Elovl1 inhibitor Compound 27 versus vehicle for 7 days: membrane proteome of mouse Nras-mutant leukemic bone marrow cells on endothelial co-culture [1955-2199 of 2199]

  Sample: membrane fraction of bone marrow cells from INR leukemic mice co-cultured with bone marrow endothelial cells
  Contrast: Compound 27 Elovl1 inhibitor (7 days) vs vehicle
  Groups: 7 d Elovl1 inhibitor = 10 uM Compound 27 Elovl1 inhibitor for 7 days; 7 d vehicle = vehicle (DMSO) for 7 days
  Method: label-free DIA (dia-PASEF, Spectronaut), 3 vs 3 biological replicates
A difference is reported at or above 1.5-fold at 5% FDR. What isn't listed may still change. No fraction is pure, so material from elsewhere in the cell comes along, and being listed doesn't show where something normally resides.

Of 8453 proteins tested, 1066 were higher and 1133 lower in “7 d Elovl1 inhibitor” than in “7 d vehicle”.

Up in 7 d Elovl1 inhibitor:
gene	protein	factor	consistent replicates
Meak7	MTOR-associated protein MEAK7	1.6x	3/3
Limd1	LIM domain-containing protein 1	1.6x	3/3
Cox7a1	Cytochrome c oxidase subunit 7A1, mitochondrial	1.6x	3/3
Ucp2	Dicarboxylate carrier UCP2	1.6x	3/3
Dpy19l4	Probable C-mannosyltransferase DPY19L4	1.6x	3/3
Lmbrd1	Lysosomal cobalamin transport escort protein LMBD1	1.6x	3/3
Pkd2	Polycystin-2	1.6x	3/3
Ago2	Protein argonaute-2	1.6x	3/3
Farp1	FERM, ARHGEF and pleckstrin domain-containing protein 1	1.6x	3/3
Rras	Ras-related protein R-Ras	1.6x	3/3
Rps6kb2	Ribosomal protein S6 kinase beta-2	1.6x	3/3
Tecr	Very-long-chain enoyl-CoA reductase	1.6x	3/3
Abhd16a	Phosphatidylserine lipase ABHD16A	1.6x	3/3
Diaph2	Protein diaphanous homolog 2	1.6x	3/3
Selenow	Selenoprotein W	1.6x	3/3
Ubac2	Ubiquitin-associated domain-containing protein 2	1.6x	3/3
Nckap1	Nck-associated protein 1	1.6x	3/3
Slc25a32	Solute carrier family 25 member 32	1.6x	3/3
Bet1l	BET1-like protein	1.6x	3/3
Ppp2r5b	Serine/threonine-protein phosphatase 2A 56 kDa regulatory subunit beta isoform	1.6x	3/3
Ptpro	Receptor-type tyrosine-protein phosphatase O	1.6x	3/3
Glg1	Golgi apparatus protein 1	1.6x	3/3
Pip4p1	Type 1 phosphatidylinositol 4,5-bisphosphate 4-phosphatase	1.6x	3/3
Atl1	Atlastin-1	1.6x	3/3
B3glct	Beta-1,3-glucosyltransferase	1.6x	3/3
Entpd1	Ectonucleoside triphosphate diphosphohydrolase 1	1.6x	3/3
Nckap1l	Nck-associated protein 1-like	1.6x	3/3
Igtp	Immunity-related GTPase family M protein 3	1.6x	3/3
Atp13a1	Endoplasmic reticulum transmembrane helix translocase	1.6x	3/3
Nipa1	Magnesium transporter NIPA1	1.6x	3/3
Gbp6	Guanylate-binding protein 6	1.6x	3/3
Cav1	Caveolin-1	1.6x	3/3
Hgsnat	Heparan-alpha-glucosaminide N-acetyltransferase	1.6x	3/3
Agrn	Agrin	1.6x	3/3
Dock4	Dedicator of cytokinesis protein 4	1.6x	3/3
Chpt1	Cholinephosphotransferase 1	1.6x	3/3
Zcchc17	Zinc finger CCHC domain-containing protein 17	1.6x	3/3
Leprot	Leptin receptor gene-related protein	1.6x	3/3
Slc25a5	ADP/ATP translocase 2	1.6x	3/3
Vac14	Protein VAC14 homolog	1.6x	3/3
Cmc1	COX assembly mitochondrial protein homolog	1.6x	3/3
Lama4	Laminin subunit alpha-4	1.6x	3/3
Xrcc6	X-ray repair cross-complementing protein 6	1.5x	3/3
Clptm1l	Lipid scramblase CLPTM1L	1.5x	3/3
Slc4a2	Anion exchange protein 2	1.5x	3/3
Dctn6	Dynactin subunit 6	1.5x	3/3
Txnrd1	Thioredoxin reductase 1, cytoplasmic	1.5x	3/3
Xpr1	Solute carrier family 53 member 1	1.5x	3/3
Arpc4	Actin-related protein 2/3 complex subunit 4	1.5x	3/3
Ttc17	Tetratricopeptide repeat protein 17	1.5x	3/3
Serpini1	Neuroserpin	1.5x	3/3
Aifm2	Ferroptosis suppressor protein 1	1.5x	3/3
Bfar	Bifunctional apoptosis regulator	1.5x	3/3
Pex10	Peroxisome biogenesis factor 10	1.5x	3/3
Abcb1b	ATP-dependent translocase ABCB1	1.5x	3/3
Tlr4	Toll-like receptor 4	1.5x	3/3
Snx12	Sorting nexin-12	1.5x	3/3
Aqp1	Aquaporin-1	1.5x	3/3
Tmem68	DGAT1/2-independent enzyme synthesizing storage lipids	1.5x	3/3
Jam3	Junctional adhesion molecule C	1.5x	3/3
Rnf185	E3 ubiquitin-protein ligase RNF185	1.5x	3/3
Calcrl	Calcitonin gene-related peptide type 1 receptor	1.5x	3/3
Atpsckmt	ATP synthase subunit C lysine N-methyltransferase	1.5x	3/3
Ctsa	Lysosomal protective protein	1.5x	3/3
Eif4g3	Eukaryotic translation initiation factor 4 gamma 3	1.5x	3/3
Chmp2a	Charged multivesicular body protein 2a	1.5x	3/3
Gde1	Glycerophosphodiester phosphodiesterase 1	1.5x	3/3
Anxa2	Annexin A2	1.5x	3/3
Slc41a2	Solute carrier family 41 member 2	1.5x	3/3
Dctn1	Dynactin subunit 1	1.5x	3/3
Vti1a	Vesicle transport through interaction with t-SNAREs homolog 1A	1.5x	3/3
Pid1	PTB-containing, cubilin and LRP1-interacting protein	1.5x	3/3
Tmcc1	Transmembrane and coiled-coil domains protein 1	1.5x	3/3
Ctsh	Pro-cathepsin H	1.5x	3/3
Clec6a	C-type lectin domain family 6 member A	1.5x	3/3
Panx1	Pannexin-1	1.5x	3/3
Mcu	Calcium uniporter protein, mitochondrial	1.5x	3/3
Lrrfip1	Leucine-rich repeat flightless-interacting protein 1	1.5x	3/3
Grap2	GRB2-related adaptor protein 2	1.5x	3/3
Megf8	Multiple epidermal growth factor-like domains protein 8	1.5x	3/3
Arl6ip5	PRA1 family protein 3	1.5x	3/3
Ago3	Protein argonaute-3	1.5x	3/3
Mospd2	Motile sperm domain-containing protein 2	1.5x	3/3
Zdhhc7	Palmitoyltransferase ZDHHC7	1.5x	3/3
Retreg3	Reticulophagy regulator 3	1.5x	3/3
Pls3	Plastin-3	1.5x	3/3
Ghitm	Growth hormone-inducible transmembrane protein	1.5x	3/3
Extl2	Exostosin-like 2	1.5x	3/3
Ip6k1	Inositol hexakisphosphate kinase 1	1.5x	3/3
Ccdc126	Coiled-coil domain-containing protein 126	1.5x	3/3
Gmip	GEM-interacting protein	1.5x	3/3
Tmem123	Porimin	1.5x	3/3
Itsn1	Intersectin-1	1.5x	3/3
Slfn1	Schlafen family member 1	1.5x	3/3
Nherf2	Na(+)/H(+) exchange regulatory cofactor NHE-RF2	1.5x	3/3
Sestd1	SEC14 domain and spectrin repeat-containing protein 1	1.5x	3/3
Nagk	N-acetyl-D-glucosamine kinase	1.5x	3/3
Slc44a1	Choline transporter-like protein 1	1.5x	3/3
Eef1d	Elongation factor 1-delta	1.5x	3/3
Arhgap27	Rho GTPase-activating protein 27	1.5x	3/3
Adam8	Disintegrin and metalloproteinase domain-containing protein 8	1.5x	3/3
Slc38a10	Solute carrier family 38 member 10	1.5x	3/3
Arhgap5	Rho GTPase-activating protein 5	1.5x	3/3
Plin2	Perilipin-2	1.5x	3/3
Pum2	Pumilio homolog 2	1.5x	3/3
Dcun1d3	DCN1-like protein 3	1.5x	3/3
Cln5	Bis(monoacylglycero)phosphate synthase CLN5	1.5x	3/3
Rnd3	Rho-related GTP-binding protein RhoE	1.5x	3/3
Tmem161a	Transmembrane protein 161A	1.5x	3/3
Peds1	Plasmanylethanolamine desaturase 1	1.5x	3/3
Fkrp	Ribitol 5-phosphate transferase FKRP	1.5x	3/3
Pik3cg	Phosphatidylinositol 4,5-bisphosphate 3-kinase catalytic subunit gamma isoform	1.5x	3/3
Slc27a1	Long-chain fatty acid transport protein 1	1.5x	3/3
Ythdc1	YTH domain-containing protein 1	1.5x	3/3
Abhd2	Monoacylglycerol lipase ABHD2	1.5x	3/3
Hdlbp	Vigilin	1.5x	3/3
Ap5m1	AP-5 complex subunit mu-1	1.5x	3/3
Rpl36a	Large ribosomal subunit protein eL42	1.5x	3/3
Atp13a2	Polyamine-transporting ATPase 13A2	1.5x	3/3
Epb41l2	Band 4.1-like protein 2	1.5x	3/3
Arl8b	ADP-ribosylation factor-like protein 8B	1.5x	3/3

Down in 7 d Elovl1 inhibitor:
symbol	description	factor	consistent replicates
Cd177	CD177 antigen	1.6x	3/3
Pafah1b3	Platelet-activating factor acetylhydrolase IB subunit alpha1	1.6x	3/3
Snapc1	snRNA-activating protein complex subunit 1	1.6x	3/3
Nup153	Nuclear pore complex protein Nup153	1.6x	3/3
Nt5c3a	Cytosolic 5'-nucleotidase 3A	1.6x	3/3
Isca1	Iron-sulfur cluster assembly 1 homolog, mitochondrial	1.6x	3/3
Lman1	Protein ERGIC-53	1.6x	3/3
Qsox1	Sulfhydryl oxidase 1	1.6x	3/3
Gk5	Glycerol kinase 5	1.6x	3/3
Noct	Nocturnin	1.6x	3/3
Snw1	SNW domain-containing protein 1	1.6x	3/3
Mefv	Pyrin	1.6x	3/3
Lig1	DNA ligase 1	1.6x	3/3
Gtf2h2	General transcription factor IIH subunit 2	1.6x	3/3
Parp16	Protein mono-ADP-ribosyltransferase PARP16	1.6x	3/3
Med14	Mediator of RNA polymerase II transcription subunit 14	1.6x	3/3
Rbm10	RNA-binding protein 10	1.6x	3/3
Tmed8	Protein TMED8	1.6x	3/3
Ppil1	Peptidyl-prolyl cis-trans isomerase-like 1	1.6x	3/3
Rb1	Retinoblastoma-associated protein	1.6x	3/3
Padi4	Protein-arginine deiminase type-4	1.6x	3/3
Taf3	Transcription initiation factor TFIID subunit 3	1.6x	3/3
Atpaf1	ATP synthase mitochondrial F1 complex assembly factor 1	1.6x	3/3
Ppp1r7	Protein phosphatase 1 regulatory subunit 7	1.6x	3/3
Csgalnact2	Chondroitin sulfate N-acetylgalactosaminyltransferase 2	1.6x	3/3
Mmp8	Neutrophil collagenase	1.6x	3/3
Rpp40	Ribonuclease P protein subunit p40	1.6x	3/3
Tnfrsf14	Tumor necrosis factor receptor superfamily member 14	1.6x	3/3
Ccnc	Cyclin-C	1.6x	3/3
Dhx9	ATP-dependent RNA helicase A	1.6x	3/3
Gemin6	Gem-associated protein 6	1.6x	3/3
Trmt11	tRNA (guanine(10)-N(2))-methyltransferase TRMT11	1.6x	3/3
Golm1	Golgi membrane protein 1	1.6x	3/3
Mrps16	Small ribosomal subunit protein bS16m	1.6x	3/3
Osgepl1	tRNA N6-adenosine threonylcarbamoyltransferase, mitochondrial	1.6x	3/3
Tmem219	Insulin-like growth factor-binding protein 3 receptor	1.6x	3/3
Arid3a	AT-rich interactive domain-containing protein 3A	1.6x	3/3
Stat4	Signal transducer and activator of transcription 4	1.6x	3/3
Wdr13	WD repeat-containing protein 13	1.6x	3/3
Wdhd1	WD repeat and HMG-box DNA-binding protein 1	1.6x	3/3
Rsrc2	Arginine/serine-rich coiled-coil protein 2	1.6x	3/3
Slc41a1	Solute carrier family 41 member 1	1.6x	3/3
Nsd2	Histone-lysine N-methyltransferase NSD2	1.5x	3/3
Sh2b1	SH2B adapter protein 1	1.5x	3/3
Tiprl	TIP41-like protein	1.5x	3/3
Rb1cc1	RB1-inducible coiled-coil protein 1	1.5x	3/3
Hnrnpa1	Heterogeneous nuclear ribonucleoprotein A1	1.5x	3/3
Nudcd3	NudC domain-containing protein 3	1.5x	3/3
Slc39a10	Zinc transporter ZIP10	1.5x	3/3
Ing1	Inhibitor of growth protein 1	1.5x	3/3
Atxn1l	Ataxin-1-like	1.5x	3/3
Mrm3	rRNA methyltransferase 3, mitochondrial	1.5x	3/3
Sdf2l1	Stromal cell-derived factor 2-like protein 1	1.5x	3/3
Cpsf4	Cleavage and polyadenylation specificity factor subunit 4	1.5x	3/3
Man2b2	Epididymis-specific alpha-mannosidase	1.5x	3/3
Smad5	Mothers against decapentaplegic homolog 5	1.5x	3/3
Kalrn	Kalirin	1.5x	3/3
TCAIM	T-cell activation inhibitor, mitochondrial	1.5x	3/3
Atf7ip	Activating transcription factor 7-interacting protein 1	1.5x	3/3
Jpt2	Jupiter microtubule associated homolog 2	1.5x	3/3
Itgb5	Integrin beta-5	1.5x	3/3
Atic	Bifunctional purine biosynthesis protein ATIC	1.5x	3/3
Unc119b	Protein unc-119 homolog B	1.5x	3/3
Acp6	Lysophosphatidic acid phosphatase type 6	1.5x	3/3
Wdr90	WD repeat-containing protein 90	1.5x	3/3
Ksr1	Kinase suppressor of Ras 1	1.5x	3/3
Pdgfrb	Platelet-derived growth factor receptor beta	1.5x	3/3
Abhd4	(Lyso)-N-acylphosphatidylethanolamine lipase	1.5x	3/3
Taf6l	TAF6-like RNA polymerase II p300/CBP-associated factor-associated factor 65 kDa subunit 6L	1.5x	3/3
Casp8	Caspase-8	1.5x	3/3
Mtmr4	Phosphatidylinositol-3,5-bisphosphate 3-phosphatase MTMR4	1.5x	3/3
Mad2l1	Mitotic spindle assembly checkpoint protein MAD2A	1.5x	3/3
Tasor	Protein TASOR	1.5x	3/3
Rnaset2a/Rnaset2b	Ribonuclease T2-A	1.5x	3/3
Cwc25	Pre-mRNA-splicing factor CWC25 homolog	1.5x	3/3
Q922M7	Ashwin	1.5x	3/3
Stat5a	Signal transducer and activator of transcription 5A	1.5x	3/3
Larp4b	La-related protein 4B	1.5x	3/3
Mrm1	rRNA methyltransferase 1, mitochondrial	1.5x	3/3
Coro7	Coronin-7	1.5x	3/3
Psmg4	Proteasome assembly chaperone 4	1.5x	3/3
Cdk2ap1	Cyclin-dependent kinase 2-associated protein 1	1.5x	3/3
H2-Q7	H-2 class I histocompatibility antigen, Q7 alpha chain	1.5x	3/3
Josd2	Josephin-2	1.5x	3/3
Isy1	Pre-mRNA-splicing factor ISY1 homolog	1.5x	3/3
Dkc1	H/ACA ribonucleoprotein complex subunit DKC1	1.5x	3/3
D8Ertd738e	Leydig cell tumor 10 kDa protein homolog	1.5x	3/3
Pdcd6ip	Programmed cell death 6-interacting protein	1.5x	3/3
Arap2	Arf-GAP with Rho-GAP domain, ANK repeat and PH domain-containing protein 2	1.5x	3/3
Cercam	Inactive glycosyltransferase 25 family member 3	1.5x	3/3
Cstf3	Cleavage stimulation factor subunit 3	1.5x	3/3
Carnmt1	Carnosine N-methyltransferase	1.5x	3/3
Uchl5	Ubiquitin carboxyl-terminal hydrolase isozyme L5	1.5x	3/3
Lsm6	U6 snRNA-associated Sm-like protein LSm6	1.5x	3/3
Nudt14	Uridine diphosphate glucose pyrophosphatase NUDT14	1.5x	3/3
Zc3h13	Zinc finger CCCH domain-containing protein 13	1.5x	3/3
Tex2	Testis-expressed protein 2	1.5x	3/3
Mr1	Major histocompatibility complex class I-related protein 1	1.5x	3/3
Fam50a	Protein FAM50A	1.5x	3/3
Pdp2	[Pyruvate dehydrogenase [acetyl-transferring]]-phosphatase 2, mitochondrial	1.5x	3/3
Trit1	tRNA dimethylallyltransferase	1.5x	3/3
Nhp2	H/ACA ribonucleoprotein complex subunit 2	1.5x	3/3
Cdk7	Cyclin-dependent kinase 7	1.5x	3/3
Med18	Mediator of RNA polymerase II transcription subunit 18	1.5x	3/3
Cfap20	Cilia- and flagella-associated protein 20	1.5x	3/3
Hmgb3	High mobility group protein B3	1.5x	3/3
Cdc34	Ubiquitin-conjugating enzyme E2 R1	1.5x	3/3
Nudcd2	NudC domain-containing protein 2	1.5x	3/3
Khnyn	Protein KHNYN	1.5x	3/3
Oxct1	Succinyl-CoA:3-ketoacid coenzyme A transferase 1, mitochondrial	1.5x	3/3
Mogs	Mannosyl-oligosaccharide glucosidase	1.5x	3/3
Bpgm	Bisphosphoglycerate mutase	1.5x	3/3
Osbpl3	Oxysterol-binding protein-related protein 3	1.5x	3/3
Chlsn	Cholesin	1.5x	3/3
Flad1	FAD synthase	1.5x	3/3
Capns1	Calpain small subunit 1	1.5x	3/3
Son	Protein SON	1.5x	3/3
Ncapd3	Condensin-2 complex subunit D3	1.5x	3/3
Gtf2i	General transcription factor II-I	1.5x	3/3
Kpnb1	Importin subunit beta-1	1.5x	3/3
Acsf3	Malonate--CoA ligase ACSF3, mitochondrial	1.5x	3/3
Rlim	E3 ubiquitin-protein ligase RLIM	1.5x	3/3
Dido1	Death-inducer obliterator 1	1.5x	3/3
Bckdhb	2-oxoisovalerate dehydrogenase subunit beta, mitochondrial	1.5x	3/3